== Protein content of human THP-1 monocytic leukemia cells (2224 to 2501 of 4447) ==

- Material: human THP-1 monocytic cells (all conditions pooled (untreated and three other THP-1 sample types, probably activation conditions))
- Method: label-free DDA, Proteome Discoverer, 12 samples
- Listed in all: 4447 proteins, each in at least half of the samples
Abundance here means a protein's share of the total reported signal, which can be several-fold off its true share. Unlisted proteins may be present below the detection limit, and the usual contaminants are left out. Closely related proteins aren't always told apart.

gene	accession	name	amount (ppm)	seen_in
NLRX1	Q86UT6	NLR family member X1	27	12/12
HEATR1	Q9H583	HEAT repeat-containing protein 1	27	12/12
SLC25A15	Q9Y619	Mitochondrial ornithine transporter 1	27	12/12
NHLRC2	Q8NBF2	NHL repeat-containing protein 2	27	12/12
CD74	P04233	HLA class II histocompatibility antigen gamma chain	27	12/12
ELP1	O95163	Elongator complex protein 1	27	12/12
FAM136A	Q96C01	Protein FAM136A	27	12/12
MYO18A	Q92614	Unconventional myosin-XVIIIa	27	12/12
ARGLU1	Q9NWB6	Arginine and glutamate-rich protein 1	27	12/12
SMS	P52788	Spermine synthase	27	12/12
NAPG	Q99747	Gamma-soluble NSF attachment protein	27	12/12
PPP2R5E	Q16537	Serine/threonine-protein phosphatase 2A 56 kDa regulatory subunit epsilon isoform	27	12/12
SH3GL1	Q99961	Endophilin-A2	27	12/12
DBT	P11182	Lipoamide acyltransferase component of branched-chain alpha-keto acid dehydrogenase complex, mitochondrial	27	12/12
MRPL49	Q13405	Large ribosomal subunit protein mL49	27	12/12
RPS27L	Q71UM5	Ribosomal protein eS27-like	27	12/12
RDH13	Q8NBN7	Retinol dehydrogenase 13	27	12/12
RABGGTB	P53611	Geranylgeranyl transferase type-2 subunit beta	27	12/12
MRPL58	Q14197	Large ribosomal subunit protein mL62	27	12/12
MSH6	P52701	DNA mismatch repair protein Msh6	27	12/12
CPOX	P36551	Oxygen-dependent coproporphyrinogen-III oxidase, mitochondrial	27	12/12
SMARCB1	Q12824	SWI/SNF-related matrix-associated actin-dependent regulator of chromatin subfamily B member 1	27	12/12
NUDT3	O95989	Diphosphoinositol polyphosphate phosphohydrolase 1	27	12/12
POLR2C	P19387	DNA-directed RNA polymerase II subunit RPB3	27	12/12
TBK1	Q9UHD2	Serine/threonine-protein kinase TBK1	27	12/12
IFI30	P13284	Gamma-interferon-inducible lysosomal thiol reductase	26	12/12
CCDC12	Q8WUD4	Coiled-coil domain-containing protein 12	26	12/12
LAT2	Q9GZY6	Linker for activation of T-cells family member 2	26	12/12
FDFT1	P37268	Squalene synthase	26	12/12
LRCH4	O75427	Leucine-rich repeat and calponin homology domain-containing protein 4	26	12/12
SNAP29	O95721	Synaptosomal-associated protein 29	26	12/12
SYNGR1	O43759	Synaptogyrin-1	26	12/12
SKAP2	O75563	Src kinase-associated phosphoprotein 2	26	12/12
GTF2F2	P13984	General transcription factor IIF subunit 2	26	12/12
EDF1	O60869	Endothelial differentiation-related factor 1	26	12/12
PDXDC1	Q6P996	Pyridoxal-dependent decarboxylase domain-containing protein 1	26	12/12
SELENOH	Q8IZQ5	Selenoprotein H	26	12/12
VPS33A	Q96AX1	Vacuolar protein sorting-associated protein 33A	26	12/12
DAD1	P61803	Dolichyl-diphosphooligosaccharide--protein glycosyltransferase subunit DAD1	26	12/12
TRAPPC8	Q9Y2L5	Trafficking protein particle complex subunit 8	26	12/12
NDUFB9	Q9Y6M9	NADH dehydrogenase [ubiquinone] 1 beta subcomplex subunit 9	26	12/12
AQR	O60306	RNA helicase aquarius	26	12/12
UQCR10	Q9UDW1	Cytochrome b-c1 complex subunit 9	26	12/12
SRSF11	Q05519	Serine/arginine-rich splicing factor 11	26	12/12
WDHD1	O75717	WD repeat and HMG-box DNA-binding protein 1	26	12/12
ANKRD44	Q8N8A2	Serine/threonine-protein phosphatase 6 regulatory ankyrin repeat subunit B	26	12/12
SEPHS2	Q99611	Selenide, water dikinase 2	26	12/12
PEF1	Q9UBV8	Peflin	26	12/12
MAPK9	P45984	Mitogen-activated protein kinase 9	26	12/12
VPS28	Q9UK41	Vacuolar protein sorting-associated protein 28 homolog	26	12/12
SLC67A1	Q96BI1	Solute carrier family 67 member A1	26	12/12
CDK2	P24941	Cyclin-dependent kinase 2	26	12/12
CDC23	Q9UJX2	Cell division cycle protein 23 homolog	26	12/12
PDLIM2	Q96JY6	PDZ and LIM domain protein 2	26	12/12
AUP1	Q9Y679	Lipid droplet-regulating VLDL assembly factor AUP1	26	12/12
MORF4L1	Q9UBU8	Mortality factor 4-like protein 1	26	12/12
RENBP	P51606	N-acylglucosamine 2-epimerase	26	12/12
ACSF3	Q4G176	Malonate--CoA ligase ACSF3, mitochondrial	26	12/12
TYK2	P29597	Non-receptor tyrosine-protein kinase TYK2	26	12/12
TMEM167A	Q8TBQ9	Protein kish-A	26	12/12
CD276	Q5ZPR3	CD276 antigen	26	12/12
HGH1	Q9BTY7	Protein HGH1 homolog	25	12/12
TBCB	Q99426	Tubulin-folding cofactor B	25	12/12
COMMD3	Q9UBI1	COMM domain-containing protein 3	25	12/12
SCARB1	Q8WTV0	Scavenger receptor class B member 1	25	12/12
COX6B1	P14854	Cytochrome c oxidase subunit 6B1	25	12/12
GOLGA3	Q08378	Golgin subfamily A member 3	25	12/12
PMM2	O15305	Phosphomannomutase 2	25	12/12
UQCC1	Q9NVA1	Ubiquinol-cytochrome c reductase complex assembly factor 1	25	12/12
MTMR14	Q8NCE2	Phosphatidylinositol-3,5-bisphosphate 3-phosphatase MTMR14	25	12/12
COQ6	Q9Y2Z9	Ubiquinone biosynthesis monooxygenase COQ6, mitochondrial	25	12/12
LARP7	Q4G0J3	La-related protein 7	25	12/12
AP2S1	P53680	AP-2 complex subunit sigma	25	12/12
EPS15L1	Q9UBC2	Epidermal growth factor receptor substrate 15-like 1	25	12/12
IL18	Q14116	Interleukin-18	25	12/12
FTSJ3	Q8IY81	pre-rRNA 2'-O-ribose RNA methyltransferase FTSJ3	25	12/12
SDHC	Q99643	Succinate dehydrogenase cytochrome b560 subunit, mitochondrial	25	12/12
APOBR	Q0VD83	Apolipoprotein B receptor	25	12/12
ARMC10	Q8N2F6	Armadillo repeat-containing protein 10	25	12/12
PDLIM4	P50479	PDZ and LIM domain protein 4	25	12/12
IGBP1	P78318	Immunoglobulin-binding protein 1	25	12/12
Q6ZSR9	Q6ZSR9	Uncharacterized protein FLJ45252	25	12/12
COL9A2	Q14055	Collagen alpha-2(IX) chain	25	12/12
AAMP	Q13685	Angio-associated migratory cell protein	25	12/12
DDX24	Q9GZR7	ATP-dependent RNA helicase DDX24	25	12/12
ABRAXAS2	Q15018	BRISC complex subunit Abraxas 2	25	12/12
EXOSC6	Q5RKV6	Exosome complex component MTR3	25	12/12
LGALS8	O00214	Galectin-8	25	12/12
PPP1R12A	O14974	Protein phosphatase 1 regulatory subunit 12A	25	12/12
CHTOP	Q9Y3Y2	Chromatin target of PRMT1 protein	25	12/12
NUDT4	Q9NZJ9	Diphosphoinositol polyphosphate phosphohydrolase 2	25	12/12
CD81	P60033	CD81 antigen	25	12/12
DCTPP1	Q9H773	dCTP pyrophosphatase 1	25	12/12
CARM1	Q86X55	Histone-arginine methyltransferase CARM1	25	12/12
TBC1D15	Q8TC07	TBC1 domain family member 15	25	12/12
PIGT	Q969N2	GPI-anchor transamidase component PIGT	25	12/12
MRPS9	P82933	Small ribosomal subunit protein uS9m	25	12/12
HDAC2	Q92769	Histone deacetylase 2	25	12/12
DOK2	O60496	Docking protein 2	25	12/12
ASCC1	Q8N9N2	Activating signal cointegrator 1 complex subunit 1	25	12/12
CASP3	P42574	Caspase-3	25	12/12
UBE2Z	Q9H832	Ubiquitin-conjugating enzyme E2 Z	25	12/12
PAPOLA	P51003	Poly(A) polymerase alpha	25	12/12
CELF1	Q92879	CUGBP Elav-like family member 1	25	12/12
PFDN4	Q9NQP4	Prefoldin subunit 4	25	12/12
POLR2G	P62487	DNA-directed RNA polymerase II subunit RPB7	25	12/12
TFG	Q92734	Protein TFG	25	12/12
CCDC47	Q96A33	PAT complex subunit CCDC47	24	12/12
GABARAPL2	P60520	Gamma-aminobutyric acid receptor-associated protein-like 2	24	12/12
MPG	P29372	DNA-3-methyladenine glycosylase	24	12/12
GGA1	Q9UJY5	ADP-ribosylation factor-binding protein GGA1	24	12/12
GK	P32189	Glycerol kinase	24	12/12
MIX23	Q4VC31	Protein MIX23	24	12/12
ARAF	P10398	Serine/threonine-protein kinase A-Raf	24	12/12
PAIP2	Q9BPZ3	Polyadenylate-binding protein-interacting protein 2	24	12/12
EMC3	Q9P0I2	ER membrane protein complex subunit 3	24	12/12
IKBIP	Q70UQ0	Inhibitor of nuclear factor kappa-B kinase-interacting protein	24	12/12
CLPX	O76031	ATP-dependent clpX-like chaperone, mitochondrial	24	12/12
SEPTIN6	Q14141	Septin-6	24	12/12
MARK2	Q7KZI7	Serine/threonine-protein kinase MARK2	24	12/12
NECTIN2	Q92692	Nectin-2	24	12/12
CCDC134	Q9H6E4	Coiled-coil domain-containing protein 134	24	12/12
MRPL13	Q9BYD1	Large ribosomal subunit protein uL13m	24	12/12
SLC2A5	P22732	Solute carrier family 2, facilitated glucose transporter member 5	24	12/12
EXOC6	Q8TAG9	Exocyst complex component 6	24	12/12
THOC3	Q96J01	THO complex subunit 3	24	12/12
CTSH	P09668	Pro-cathepsin H	24	12/12
TTC39C	Q8N584	Tetratricopeptide repeat protein 39C	24	12/12
NSUN5	Q96P11	28S rRNA (cytosine-C(5))-methyltransferase	24	12/12
NAXD	Q8IW45	ATP-dependent (S)-NAD(P)H-hydrate dehydratase	24	12/12
REPS1	Q96D71	RalBP1-associated Eps domain-containing protein 1	24	12/12
RBKS	Q9H477	Ribokinase	24	12/12
EXOC3	O60645	Exocyst complex component 3	24	12/12
ACAP2	Q15057	Arf-GAP with coiled-coil, ANK repeat and PH domain-containing protein 2	24	12/12
NDUFB11	Q9NX14	NADH dehydrogenase [ubiquinone] 1 beta subcomplex subunit 11, mitochondrial	24	12/12
NCAM1	P13591	Neural cell adhesion molecule 1	24	12/12
ASH2L	Q9UBL3	Set1/Ash2 histone methyltransferase complex subunit ASH2	24	12/12
PCBD1	P61457	Pterin-4-alpha-carbinolamine dehydratase	24	12/12
G3BP2	Q9UN86	Ras GTPase-activating protein-binding protein 2	24	12/12
PUDP	Q08623	Pseudouridine-5'-phosphatase	24	12/12
LUC7L3	O95232	Luc7-like protein 3	24	12/12
VAC14	Q08AM6	Protein VAC14 homolog	24	12/12
CCDC93	Q567U6	Coiled-coil domain-containing protein 93	24	12/12
ARL3	P36405	ADP-ribosylation factor-like protein 3	23	12/12
DCAF8	Q5TAQ9	DDB1- and CUL4-associated factor 8	23	12/12
NUP88	Q99567	Nuclear pore complex protein Nup88	23	12/12
HAGH	Q16775	Hydroxyacylglutathione hydrolase, mitochondrial	23	12/12
SP100	P23497	Nuclear autoantigen Sp-100	23	12/12
YTHDF3	Q7Z739	YTH domain-containing family protein 3	23	12/12
HSPBP1	Q9NZL4	Hsp70-binding protein 1	23	12/12
NUDT14	O95848	Uridine diphosphate glucose pyrophosphatase NUDT14	23	12/12
DBN1	Q16643	Drebrin	23	12/12
ADAM17	P78536	Disintegrin and metalloproteinase domain-containing protein 17	23	12/12
NELFA	Q9H3P2	Negative elongation factor A	23	12/12
CREG1	O75629	Protein CREG1	23	12/12
PIH1D1	Q9NWS0	PIH1 domain-containing protein 1	23	12/12
ATP5PF	P18859	ATP synthase peripheral stalk subunit F6, mitochondrial	23	12/12
IK	Q13123	Protein Red	23	12/12
PHF5A	Q7RTV0	PHD finger-like domain-containing protein 5A	23	12/12
QRICH1	Q2TAL8	Transcriptional regulator QRICH1	23	12/12
ZC3H15	Q8WU90	Zinc finger CCCH domain-containing protein 15	23	12/12
DYNLRB1	Q9NP97	Dynein light chain roadblock-type 1	23	12/12
NUDT16	Q96DE0	U8 snoRNA-decapping enzyme	23	12/12
CIAPIN1	Q6FI81	Anamorsin	23	12/12
ASNS	P08243	Asparagine synthetase [glutamine-hydrolyzing]	23	12/12
DHRS4	Q9BTZ2	Dehydrogenase/reductase SDR family member 4	23	12/12
SEPHS1	P49903	Selenide, water dikinase 1	23	12/12
WASH2P	Q6VEQ5	WAS protein family homolog 2	23	12/12
COQ5	Q5HYK3	2-methoxy-6-polyprenyl-1,4-benzoquinol methylase, mitochondrial	23	12/12
DHRS9	Q9BPW9	Dehydrogenase/reductase SDR family member 9	23	12/12
CCDC22	O60826	Coiled-coil domain-containing protein 22	23	12/12
PARP14	Q460N5	Protein mono-ADP-ribosyltransferase PARP14	23	12/12
STX7	O15400	Syntaxin-7	23	12/12
CENPV	Q7Z7K6	Centromere protein V	23	12/12
GBP4	Q96PP9	Guanylate-binding protein 4	23	12/12
CASP8	Q14790	Caspase-8	23	12/12
PPAN	Q9NQ55	Suppressor of SWI4 1 homolog	23	12/12
WDR12	Q9GZL7	Ribosome biogenesis protein WDR12	23	12/12
PXMP2	Q9NR77	Peroxisomal membrane protein 2	23	12/12
TRIM33	Q9UPN9	E3 ubiquitin-protein ligase TRIM33	23	12/12
GUK1	Q16774	Guanylate kinase	23	12/12
C1orf50	Q9BV19	Uncharacterized protein C1orf50	23	12/12
DNAAF10	Q96MX6	Dynein axonemal assembly factor 10	23	12/12
GAPVD1	Q14C86	GTPase-activating protein and VPS9 domain-containing protein 1	22	12/12
TRIM22	Q8IYM9	E3 ubiquitin-protein ligase TRIM22	22	12/12
EVI2B	P34910	Protein EVI2B	22	12/12
NRBP1	Q9UHY1	Nuclear receptor-binding protein	22	12/12
DNAJB6	O75190	DnaJ homolog subfamily B member 6	22	12/12
NDUFB5	O43674	NADH dehydrogenase [ubiquinone] 1 beta subcomplex subunit 5, mitochondrial	22	12/12
BNIP2	Q12982	BCL2/adenovirus E1B 19 kDa protein-interacting protein 2	22	12/12
COA7	Q96BR5	Cytochrome c oxidase assembly factor 7	22	12/12
MT-CYB	P00156	Cytochrome b	22	12/12
NUBP2	Q9Y5Y2	Cytosolic Fe-S cluster assembly factor NUBP2	22	12/12
CNOT1	A5YKK6	CCR4-NOT transcription complex subunit 1	22	12/12
GAK	O14976	Cyclin-G-associated kinase	22	12/12
IAH1	Q2TAA2	Isoamyl acetate-hydrolyzing esterase 1 homolog	22	12/12
SHTN1	A0MZ66	Shootin-1	22	12/12
CASP7	P55210	Caspase-7	22	12/12
SMARCE1	Q969G3	SWI/SNF-related matrix-associated actin-dependent regulator of chromatin subfamily E member 1	22	12/12
CPVL	Q9H3G5	Probable serine carboxypeptidase CPVL	22	12/12
VPS16	Q9H269	Vacuolar protein sorting-associated protein 16 homolog	22	12/12
BABAM2	Q9NXR7	BRISC and BRCA1-A complex member 2	22	12/12
CKAP5	Q14008	Cytoskeleton-associated protein 5	22	12/12
BACC1	Q8IXM2	BPTF-associated chromatin complex component 1	22	12/12
FNBP1	Q96RU3	Formin-binding protein 1	22	12/12
POFUT1	Q9H488	GDP-fucose protein O-fucosyltransferase 1	22	12/12
UBTF	P17480	Nucleolar transcription factor 1	22	12/12
MMUT	P22033	Methylmalonyl-CoA mutase, mitochondrial	22	12/12
IRF3	Q14653	Interferon regulatory factor 3	22	12/12
SEL1L	Q9UBV2	Protein sel-1 homolog 1	22	12/12
RBM28	Q9NW13	RNA-binding protein 28	22	12/12
MGAT2	Q10469	Alpha-1,6-mannosyl-glycoprotein 2-beta-N-acetylglucosaminyltransferase	22	12/12
MRPL28	Q13084	Large ribosomal subunit protein bL28m	22	12/12
COMMD8	Q9NX08	COMM domain-containing protein 8	22	12/12
PTPN23	Q9H3S7	Tyrosine-protein phosphatase non-receptor type 23	22	12/12
EBI3	Q14213	Interleukin-27 subunit beta	22	8/12
GIT1	Q9Y2X7	ARF GTPase-activating protein GIT1	22	12/12
CGGBP1	Q9UFW8	CGG triplet repeat-binding protein 1	22	12/12
KDM3B	Q7LBC6	Lysine-specific demethylase 3B	22	12/12
SARS2	Q9NP81	Serine--tRNA ligase, mitochondrial	22	12/12
FKBP8	Q14318	Peptidyl-prolyl cis-trans isomerase FKBP8	22	12/12
ALDH1B1	P30837	Aldehyde dehydrogenase X, mitochondrial	22	12/12
B3GAT3	O94766	Galactosylgalactosylxylosylprotein 3-beta-glucuronosyltransferase 3	22	12/12
COPS7A	Q9UBW8	COP9 signalosome complex subunit 7a	22	12/12
RAB9A	P51151	Ras-related protein Rab-9A	22	12/12
XAB2	Q9HCS7	Pre-mRNA-splicing factor SYF1	22	12/12
MPI	P34949	Mannose-6-phosphate isomerase	22	12/12
UBASH3B	Q8TF42	Ubiquitin-associated and SH3 domain-containing protein B	22	12/12
PTPN9	P43378	Tyrosine-protein phosphatase non-receptor type 9	22	12/12
CHMP4A	Q9BY43	Charged multivesicular body protein 4a	22	12/12
TK1	P04183	Thymidine kinase, cytosolic	22	12/12
PLS3	P13797	Plastin-3	22	12/12
PSMG1	O95456	Proteasome assembly chaperone 1	22	12/12
LAPTM5	Q13571	Lysosomal-associated transmembrane protein 5	22	12/12
HMOX2	P30519	Heme oxygenase 2	22	12/12
KDELR1	P24390	ER lumen protein-retaining receptor 1	22	12/12
MRPS17	Q9Y2R5	Small ribosomal subunit protein uS17m	22	12/12
DCTN4	Q9UJW0	Dynactin subunit 4	21	12/12
GMPPB	Q9Y5P6	Mannose-1-phosphate guanylyltransferase catalytic subunit beta	21	12/12
MYL9	P24844	Myosin regulatory light polypeptide 9	21	12/12
VAV3	Q9UKW4	Guanine nucleotide exchange factor VAV3	21	12/12
PARN	O95453	Poly(A)-specific ribonuclease PARN	21	12/12
DNAJA3	Q96EY1	DnaJ homolog subfamily A member 3, mitochondrial	21	12/12
NUDT1	P36639	Oxidized purine nucleoside triphosphate hydrolase	21	12/12
LSS	P48449	Lanosterol synthase	21	12/12
MRI1	Q9BV20	Methylthioribose-1-phosphate isomerase	21	12/12
GSK3A	P49840	Glycogen synthase kinase-3 alpha	21	12/12
PTRHD1	Q6GMV3	Putative peptidyl-tRNA hydrolase PTRHD1	21	12/12
RBM22	Q9NW64	Pre-mRNA-splicing factor RBM22	21	12/12
FAM50A	Q14320	Protein FAM50A	21	12/12
WDR36	Q8NI36	WD repeat-containing protein 36	21	12/12
EIPR1	Q53HC9	EARP and GARP complex-interacting protein 1	21	12/12
BRD4	O60885	Bromodomain-containing protein 4	21	12/12
CCDC88A	Q3V6T2	Girdin	21	12/12
RMDN3	Q96TC7	Regulator of microtubule dynamics protein 3	21	12/12
MMS19	Q96T76	MMS19 nucleotide excision repair protein homolog	21	12/12
MAN2B2	Q9Y2E5	Epididymis-specific alpha-mannosidase	21	12/12
TELO2	Q9Y4R8	Telomere length regulation protein TEL2 homolog	21	12/12
PSMB5	P28074	Proteasome subunit beta type-5	21	12/12
APIP	Q96GX9	Methylthioribulose-1-phosphate dehydratase	21	12/12
TRAPPC4	Q9Y296	Trafficking protein particle complex subunit 4	21	12/12
DYNC1I2	Q13409	Cytoplasmic dynein 1 intermediate chain 2	21	12/12
TBC1D10B	Q4KMP7	TBC1 domain family member 10B	21	12/12
RBM26	Q5T8P6	RNA-binding protein 26	21	12/12
BTF3	P20290	Transcription factor BTF3	21	12/12
ITGA6	P23229	Integrin alpha-6	21	12/12
RNF123	Q5XPI4	E3 ubiquitin-protein ligase RNF123	21	12/12
TOMM40L	Q969M1	Mitochondrial import receptor subunit TOM40B	21	12/12
CBX1	P83916	Chromobox protein homolog 1	21	12/12
RAB2B	Q8WUD1	Ras-related protein Rab-2B	21	12/12
MRPL10	Q7Z7H8	Large ribosomal subunit protein uL10m	21	12/12
PRRC1	Q96M27	Protein PRRC1	21	12/12
SH3GLB2	Q9NR46	Endophilin-B2	21	12/12
GRWD1	Q9BQ67	Glutamate-rich WD repeat-containing protein 1	21	12/12
CADM1	Q9BY67	Cell adhesion molecule 1	21	12/12
IREB2	P48200	Iron-responsive element-binding protein 2	21	12/12
UBE4A	Q14139	Ubiquitin conjugation factor E4 A	21	12/12
GRSF1	Q12849	G-rich sequence factor 1	21	12/12